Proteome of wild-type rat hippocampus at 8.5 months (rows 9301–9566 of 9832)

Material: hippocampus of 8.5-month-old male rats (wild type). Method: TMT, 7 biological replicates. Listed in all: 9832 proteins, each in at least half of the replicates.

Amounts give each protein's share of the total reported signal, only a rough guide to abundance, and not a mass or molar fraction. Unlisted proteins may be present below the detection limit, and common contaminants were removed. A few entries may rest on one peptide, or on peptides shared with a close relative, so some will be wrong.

rank,symbol,name,amount (ppm)
9301,Abca6,ATP binding cassette subfamily A member 6,0.64
9302,Vmac,Vimentin-type intermediate filament-associated coiled-coil protein,0.64
9303,Lnx2,Ligand of Numb protein X 2,0.64
9304,Pank3,Pantothenate kinase 3,0.63
9305,Zfp644,Zinc finger protein 644,0.63
9306,Chd9,Chromodomain helicase DNA binding protein 9,0.63
9307,Pcolce,Pcolce protein,0.63
9308,Cav2,Caveolin,0.63
9309,Txnip,Thioredoxin-interacting protein,0.63
9310,Tut1,Speckle targeted PIP5K1A-regulated poly(A) polymerase,0.63
9311,Defa,Neutrophil antibiotic peptide NP-2,0.63
9312,Hrh3,Histamine H3 receptor,0.63
9313,Synm,Synemin,0.63
9314,Cyp4f40,"Cytochrome P450, family 4, subfamily f, polypeptide 40",0.63
9315,Pabpc2,"Poly(A) binding protein, cytoplasmic 2",0.62
9316,Hmces,Abasic site processing protein HMCES,0.62
9317,Noa1,MMR_HSR1 domain containing protein RGD1359460,0.62
9318,Ppp1r13l,"Protein phosphatase 1, regulatory subunit 13 like",0.62
9319,Pdlim7,PDZ and LIM domain protein 7,0.62
9320,Dnajc14,DnaJ homolog subfamily C member 14,0.62
9321,Zmynd10,Zinc finger MYND domain-containing protein 10,0.62
9322,Pstpip1,Proline-serine-threonine phosphatase-interacting protein 1,0.61
9323,Fbxo25,F-box only protein 25,0.61
9324,Rapsn,43 kDa receptor-associated protein of the synapse,0.61
9325,Zfp180,,0.61
9326,Olig2,Oligodendrocyte transcription factor 2,0.61
9327,Hook2,Hook microtubule-tethering protein 2,0.61
9328,Atp6v0d2,V-type proton ATPase subunit d 2,0.61
9329,Ubiad1,UbiA prenyltransferase domain-containing protein 1,0.61
9330,Tmem145,Transmembrane protein 145,0.61
9331,Atp2a3,Calcium-transporting ATPase,0.61
9332,Slc35e3,Slc35e3 protein,0.61
9333,Pstpip2,Proline-serine-threonine phosphatase-interacting protein 2,0.61
9334,Cbx8,,0.61
9335,Rfc5,Replication factor C subunit 5,0.6
9336,Ube3d,E3 ubiquitin-protein ligase E3D,0.6
9337,Dnajc25,DnaJ homolog subfamily C member 25,0.6
9338,Rpp25,Ribonuclease P protein subunit p25,0.6
9339,Srrm3,Serine/arginine repetitive matrix 3,0.6
9340,Ltv1,Protein LTV1 homolog,0.6
9341,Itpr3,"Inositol 1,4,5-trisphosphate-gated calcium channel ITPR3",0.6
9342,Mfsd3,Major facilitator superfamily domain-containing protein 3,0.6
9343,Sgk2,non-specific serine/threonine protein kinase,0.6
9344,Ube2q2,Ubiquitin conjugating enzyme E2 Q2,0.6
9345,Rybp,RING1 and YY1 binding protein,0.6
9346,Utp6,UTP6 small subunit processome component,0.59
9347,Paxip1,PAX-interacting protein 1,0.59
9348,Mecr,"Enoyl-[acyl-carrier-protein] reductase, mitochondrial",0.59
9349,Plpp7,Inactive phospholipid phosphatase 7,0.59
9350,Trim24,,0.59
9351,Crls1,Cardiolipin synthase (CMP-forming),0.59
9352,Maml2,Mastermind-like transcriptional coactivator 2,0.59
9353,Sting1,Stimulator of interferon genes protein,0.59
9354,Rfx1,Regulatory factor X1,0.59
9355,Taf7,TATA-box binding protein associated factor 7,0.59
9356,Shq1,,0.59
9357,Ldb3,LIM domain binding 3,0.59
9358,Ngrn,Neugrin,0.59
9359,Rimkla,N-acetylaspartylglutamate synthase,0.58
9360,Cdr2,,0.58
9361,Slc25a28,Solute carrier family 25 member 28,0.58
9362,Tbc1d30,"TBC1 domain family, member 30",0.58
9363,Plaur,Urokinase plasminogen activator surface receptor,0.58
9364,Emsy,"EMSY transcriptional repressor, BRCA2 interacting",0.58
9365,Poll,DNA polymerase lambda,0.57
9366,Atp13a5,Cation-transporting ATPase,0.57
9367,Cdyl,Chromodomain Y-like protein,0.57
9368,Megf11,Multiple EGF-like-domains 11,0.57
9369,Slc66a3,Solute carrier family 66 member 3,0.57
9370,Il4r,Interleukin-4 receptor subunit alpha,0.57
9371,Nvl,Nuclear VCP-like,0.57
9372,Mettl23,Histone-arginine methyltransferase METTL23,0.57
9373,Med21,Mediator of RNA polymerase II transcription subunit 21,0.57
9374,Arhgap18,Rho GTPase-activating protein 18,0.56
9375,Nudt7,Nudix hydrolase 7,0.56
9376,Rnf10,E3 ubiquitin-protein ligase RNF10,0.56
9377,Nlk,Serine/threonine-protein kinase NLK,0.56
9378,Taf9,,0.56
9379,Fkbp7,,0.56
9380,Dpy19l4,Dpy-19 like 4,0.56
9381,Apbb3,Amyloid-beta A4 precursor protein-binding family B member 3,0.56
9382,Kdm1b,"[histone-H3]-N(6),N(6)-dimethyl-L-lysine(4) FAD-dependent demethylase",0.56
9383,Klhl18,Kelch-like family member 18,0.56
9384,Atp1b4,Sodium/potassium-transporting ATPase subunit beta,0.56
9385,Slc26a6,Solute carrier family 26 member 6,0.55
9386,Foxo3,Forkhead box O3,0.55
9387,Fut11,GDP-fucose protein O-fucosyltransferase 4,0.55
9388,Cdh3,Cadherin 3,0.55
9389,Ift88,Intraflagellar transport 88,0.55
9390,Pon3,Serum paraoxonase/lactonase 3,0.55
9391,Pctp,Phosphatidylcholine transfer protein,0.55
9392,Errfi1,ERBB receptor feedback inhibitor 1,0.55
9393,Gmfb,Glia maturation factor,0.55
9394,Nbl1,Neuroblastoma suppressor of tumorigenicity 1,0.55
9395,Zfp385b,Zinc finger protein 385B,0.54
9396,Cep44,Centrosomal protein of 44 kDa,0.54
9397,Rasal3,RAS protein activator like 3,0.54
9398,Utp3,Something about silencing protein 10,0.54
9399,Mterf4,"Transcription termination factor 4, mitochondrial",0.54
9400,Usp16,Ubiquitin carboxyl-terminal hydrolase 16,0.54
9401,S1pr3,Sphingosine-1-phosphate receptor 3,0.54
9402,Med7,Mediator of RNA polymerase II transcription subunit 7,0.54
9403,Srf,Serum response factor,0.54
9404,Sap30,Sin3A associated protein 30,0.53
9405,Cfap69,Cilia and flagella associated protein 69,0.53
9406,Cep83,Centrosomal protein of 83 kDa,0.53
9407,Irak3,Interleukin-1 receptor-associated kinase 3,0.53
9408,Depdc5,GATOR1 complex protein DEPDC5,0.53
9409,Lrrc46,Leucine-rich repeat-containing protein 46,0.53
9410,Dynlrb2,Dynein light chain roadblock,0.53
9411,Rnf128,Ring finger protein 128,0.53
9412,Mttp,Microsomal triglyceride transfer protein large subunit,0.53
9413,Ccnc,Cyclin-C,0.52
9414,Syt14,Synaptotagmin 14,0.52
9415,Pycr1,Pyrroline-5-carboxylate reductase,0.52
9416,Ttc14,Tetratricopeptide repeat domain 14,0.52
9417,Pi4k2b,Phosphatidylinositol 4-kinase type 2-beta,0.52
9418,Mcm7,,0.52
9419,Pdia5,Protein disulfide-isomerase A5,0.52
9420,Slc21a4,,0.52
9421,Rnf26,E3 ubiquitin-protein ligase RNF26,0.52
9422,Olfml3,Olfactomedin-like protein 3,0.52
9423,LOC100911857,,0.52
9424,Adra1d,Alpha-1D adrenergic receptor,0.52
9425,Decr2,"Peroxisomal 2,4-dienoyl-CoA reductase [(3E)-enoyl-CoA-producing]",0.52
9426,Mbd1,Methyl-CpG-binding domain protein 1,0.52
9427,Pcdhga4,,0.52
9428,Dipk1a,,0.52
9429,Slc37a3,Sugar phosphate exchanger 3,0.51
9430,Stard4,StAR-related lipid transfer protein 4,0.51
9431,Npm3,Nucleoplasmin-3,0.51
9432,Abcd4,ATP binding cassette subfamily D member 4,0.51
9433,Zfp275,Zinc finger protein 275,0.51
9434,Tor4a,Torsin-4A,0.51
9435,Ikzf1,,0.51
9436,Tlr2,Toll-like receptor 2,0.5
9437,Chst11,Carbohydrate sulfotransferase 11,0.5
9438,Eif2ak3,Eukaryotic translation initiation factor 2-alpha kinase 3,0.5
9439,Haus8,"HAUS augmin-like complex, subunit 8",0.5
9440,Adamts9,"ADAM metallopeptidase with thrombospondin type 1 motif, 9",0.5
9441,Zfp687,Zinc finger protein 687,0.5
9442,Zfp800,Zinc finger protein 800,0.5
9443,Nop53,Ribosome biogenesis protein NOP53,0.5
9444,Foxp4,,0.5
9445,Rbm4,,0.5
9446,Spty2d1,,0.5
9447,Lrrc28,Leucine rich repeat containing 28,0.5
9448,Cyp4f17,"Cytochrome P450, family 4, subfamily f, polypeptide 39",0.5
9449,Cfap410,Cilia- and flagella-associated protein 410,0.5
9450,Odad2,Outer dynein arm-docking complex subunit 2,0.49
9451,Itga2b,Integrin subunit alpha 2b,0.49
9452,Pigq,"Phosphatidylinositol glycan anchor biosynthesis, class Q",0.49
9453,Lrp12,Low-density lipoprotein receptor-related protein 12,0.49
9454,Gzf1,GDNF-inducible zinc finger protein 1,0.49
9455,Nat2,,0.49
9456,Ercc6,DNA excision repair protein ERCC-6,0.49
9457,Rlim,RING-type E3 ubiquitin transferase,0.49
9458,Ints14,Integrator complex subunit 14,0.49
9459,B3galt2,,0.48
9460,Cflar,CASP8 and FADD-like apoptosis regulator,0.48
9461,Vasn,Vasorin,0.48
9462,Pamr1,Inactive serine protease PAMR1,0.48
9463,Polr1h,DNA-directed RNA polymerase I subunit RPA12,0.48
9464,Patz1,BTB/POZ domain zinc finger transcription factor,0.48
9465,Znf513,Zinc finger protein 513,0.48
9466,Scarb1,Scavenger receptor class B member 1,0.48
9467,Herc6,HECT and RLD domain containing E3 ubiquitin protein ligase family member 6,0.48
9468,Naglu,Alpha-N-acetylglucosaminidase,0.48
9469,Atp6v1b1,Vacuolar proton pump subunit B,0.48
9470,Zbtb3,Zinc finger and BTB domain containing 3,0.47
9471,Dis3l2,DIS3-like exonuclease 2,0.47
9472,Vdr,Vitamin D3 receptor,0.47
9473,Aff3,ALF transcription elongation factor 3,0.47
9474,Fbxo9,F-box only protein 9,0.47
9475,Lrrn4cl,,0.47
9476,Olfml2b,Olfactomedin-like 2B,0.47
9477,Pias2,E3 SUMO-protein ligase PIAS2,0.47
9478,Pcdhb9,,0.47
9479,Slco1a4,Solute carrier organic anion transporter family member 1A4,0.47
9480,Fgd5,"FYVE, RhoGEF and PH domain containing 5",0.47
9481,Slc36a4,Solute carrier family 36 member 4,0.47
9482,Grip1,Glutamate receptor-interacting protein 1,0.46
9483,Tmbim6,Bax inhibitor 1,0.46
9484,Mdc1,Mediator of DNA damage checkpoint protein 1,0.46
9485,Tnfsf13,Tumor necrosis factor ligand superfamily member 13,0.46
9486,S100g,Protein S100-G,0.46
9487,Aldoart2,Fructose-bisphosphate aldolase,0.46
9488,Amer3,APC membrane recruitment protein 3,0.46
9489,Fam13a,"Family with sequence similarity 13, member A",0.46
9490,Gmeb1,Glucocorticoid modulatory element-binding protein 1,0.46
9491,Slc26a1,Sulfate anion transporter 1,0.46
9492,Epha5,receptor protein-tyrosine kinase,0.46
9493,Hmgxb4,High mobility group protein 2-like 1,0.46
9494,Prkd2,Serine/threonine-protein kinase D2,0.46
9495,Tfpi,Tissue factor pathway inhibitor,0.45
9496,Mllt6,"MLLT6, PHD finger containing",0.45
9497,Cgrrf1,Cell growth regulator with RING finger domain protein 1,0.45
9498,Lrrc23,Leucine-rich repeat-containing protein 23,0.45
9499,Pip5kl1,Phosphatidylinositol-4-phosphate 5-kinase-like 1,0.45
9500,Ezh1,[histone H3]-lysine(27) N-trimethyltransferase,0.45
9501,Nphp4,Nephrocystin 4,0.44
9502,Znrf1,E3 ubiquitin-protein ligase ZNRF1,0.44
9503,Ankib1,RBR-type E3 ubiquitin transferase,0.44
9504,Lims2,LIM and senescent cell antigen-like-containing domain protein,0.44
9505,Piga,"Phosphatidylinositol glycan anchor biosynthesis, class A",0.44
9506,Fhod3,Formin homology 2 domain containing 3,0.44
9507,Was,Actin nucleation-promoting factor WAS,0.44
9508,Tma16,,0.44
9509,Acat2l1,Acetyl-CoA acetyltransferase 2-like 1,0.43
9510,Zeb1,Zinc finger E-box-binding homeobox 1,0.43
9511,Nfkbie,NF-kappa-B inhibitor epsilon,0.43
9512,Sema5b,,0.43
9513,Clec10a,C-type lectin domain family 10 member A,0.43
9514,Rassf5,Ras association domain-containing protein 5,0.43
9515,Lats2,non-specific serine/threonine protein kinase,0.43
9516,Card9,Caspase recruitment domain-containing protein 9,0.43
9517,Gpsm2,G-protein signaling modulator 2,0.43
9518,Dapp1,Dual adapter for phosphotyrosine and 3-phosphotyrosine and 3-phosphoinositide,0.43
9519,Dok5,Docking protein 5,0.43
9520,Eid2b,,0.43
9521,Slc1a6,Excitatory amino acid transporter 4,0.43
9522,Smarcal1,SWI/SNF-related matrix-associated actin-dependent regulator of chromatin subfamily A-like protein 1,0.42
9523,C4b,Complement C4B,0.42
9524,Ikbip,Inhibitor of nuclear factor kappa-B kinase-interacting protein,0.42
9525,Atg16l2,Protein Atg16l2,0.42
9526,Sh2b2,SH2B adapter protein 2,0.42
9527,Fastk,Fas-activated serine/threonine kinase,0.42
9528,Csrnp3,Cysteine and serine rich nuclear protein 3,0.42
9529,Ubxn2a,UBX domain-containing protein 2A,0.42
9530,Ring1,E3 ubiquitin-protein ligase RING1,0.42
9531,Slc18b1,MFS-type transporter SLC18B1,0.42
9532,Kirrel1,Kin of IRRE-like protein 1,0.42
9533,Zbp1,Z-DNA binding protein 1,0.41
9534,Rhd,Blood group Rh(D) polypeptide,0.41
9535,Tox2,TOX high mobility group box family member 2,0.41
9536,Fam163a,"Family with sequence similarity 163, member A",0.41
9537,Leprot,Leptin receptor gene-related protein,0.41
9538,Ankrd11,Ankyrin repeat domain-containing protein 11,0.41
9539,Ifnar2,Interferon alpha/beta receptor 2,0.41
9540,Eif4e3,,0.41
9541,Polr1g,DNA-directed RNA polymerase I subunit RPA34,0.41
9542,Arsk,Arylsulfatase K,0.41
9543,Usp21,Ubiquitin carboxyl-terminal hydrolase 21,0.41
9544,Eed,Polycomb protein EED,0.41
9545,Erich6,Glutamate-rich 6,0.41
9546,Grin2a,Glutamate receptor,0.41
9547,Reep4,Receptor expression-enhancing protein 4,0.4
9548,Cx3cr1,CX3C chemokine receptor 1,0.4
9549,Zkscan1,Zinc finger protein with KRAB and SCAN domains 1,0.4
9550,Gpatch2l,G patch domain containing 2-like,0.4
9551,Prrg1,,0.4
9552,RGD1566085,,0.4
9553,Fndc3b,Fibronectin type III domain containing 3B,0.4
9554,Nol8,Nucleolar protein 8,0.4
9555,Map3k3,,0.4
9556,C1galt1,,0.4
9557,Cers5,Ceramide synthase 5,0.4
9558,Pi16,Peptidase inhibitor 16,0.39
9559,Ccdc183,Coiled-coil domain containing 183,0.39
9560,Tbc1d9,TBC1 domain family member 9,0.39
9561,Ptrh1,peptidyl-tRNA hydrolase,0.39
9562,Cdkal1,,0.39
9563,Brdt,Bromodomain testis-specific protein,0.39
9564,Rnf168,E3 ubiquitin-protein ligase RNF168,0.39
9565,Cyp2d5,Cytochrome P450,0.39
9566,Fam135a,"Family with sequence similarity 135, member A",0.39